## Caenorhabditis elegans par-5 (14-3-3-like protein 1)

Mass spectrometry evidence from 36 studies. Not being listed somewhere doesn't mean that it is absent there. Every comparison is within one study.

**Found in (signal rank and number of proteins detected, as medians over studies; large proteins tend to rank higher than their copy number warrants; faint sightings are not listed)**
  L4 larva  rank 23 of 3800 (2 studies, 14 to 32)
  embryo  rank 30 of 1900 (1 study)
  whole organism  rank 44 of 3800 (7 studies, 29 to 100)
  whole animal  rank 47 of 3300 (4 studies, 39 to 200)
  dauer larva  rank 55 of 3100 (1 study)
  germline  rank 32 of 720 (1 study)
  whole body  rank 87 of 4700 (9 studies, middle half 65 to 140)
  gravid adult  rank 83 of 3400 (1 study)
  young adult  rank 110 of 3000 (4 studies, 39 to 190)
  gonad  rank 110 of 2500 (1 study)
  larva  rank 120 of 3300 (1 study)
  whole worm  rank 96 of 1400 (1 study)
  adult worm  rank 140 of 2100 (1 study)
  intestine  rank 150 of 2100 (1 study)

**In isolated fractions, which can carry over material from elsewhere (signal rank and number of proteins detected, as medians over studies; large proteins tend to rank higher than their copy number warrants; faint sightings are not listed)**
  whole-animal lysate, soluble fraction  rank 54 of 4000 (1 study)
  L4 larva, mitochondria  rank 73 of 5900 (1 study)
  larva, soluble fraction  rank 48 of 790 (1 study)
  whole animal, insoluble fraction  rank 170 of 3900 (1 study)
  whole animal, polysomes  rank 180 of 2900 (1 study)
  whole-animal lysate, insoluble fraction  rank 180 of 2700 (1 study)

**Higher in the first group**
  added Sip1 vs no added chaperone, in soluble fraction of lysate from non-synchronized hsp-17 deletion Caenorhabditis elegans heated at 37 °C: 1.5× (n=4)

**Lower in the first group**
  added Sip1 vs no added chaperone, in insoluble fraction of lysate from non-synchronized hsp-17 deletion Caenorhabditis elegans heated at 37 °C: 1.7× (n=4)

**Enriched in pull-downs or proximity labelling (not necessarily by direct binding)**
  GCN-1 pull-down vs N2 control, in GFP-Trap pull-downs from Caenorhabditis elegans: 2.2× (n=3)
  TurboID::PRG-1 pull-down vs TurboID::PIE-1 3'UTR control, in TurboID proximity-labelling pull-downs from adult Caenorhabditis elegans: 3.6× (n=3)
  Myc-tagged PID-4 pull-down vs wild-type untagged control pull-down, in anti-Myc pull-downs from Caenorhabditis elegans animals: 3.8× (n=4)

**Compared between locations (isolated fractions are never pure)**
  gonad vs intestine, tissue pooled from five worms, in Caenorhabditis elegans: 1.5× higher (n=4)